**Prat – Amidophosphoribosyltransferase, Drosophila melanogaster [Q27601]**

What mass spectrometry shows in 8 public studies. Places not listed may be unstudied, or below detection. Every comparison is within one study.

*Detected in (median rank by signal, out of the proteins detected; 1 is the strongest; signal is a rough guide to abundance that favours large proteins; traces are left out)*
* preblastoderm embryo extract; #580 of 2500 (1 study)
* whole body; #1400 of 4900 (2 studies, 900 to 2000)
* head; #2000 of 5800 (2 studies, 980 to 2900)
* S2R+ cells; #1700 of 4200 (1 study)
* larva; #1900 of 5000 (1 study)
* prepupa; #2800 of 6900 (1 study)
* testis; #3900 of 5700 (1 study)

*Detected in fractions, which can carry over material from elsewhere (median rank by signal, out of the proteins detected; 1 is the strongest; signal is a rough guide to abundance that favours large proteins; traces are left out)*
* L2-4 cells, chromatin; #680 of 3400 (1 study)
* L2-4 cells, cytoplasm; #880 of 3300 (1 study)
* L2-4 cells, soluble nuclear extract; #1100 of 3800 (1 study)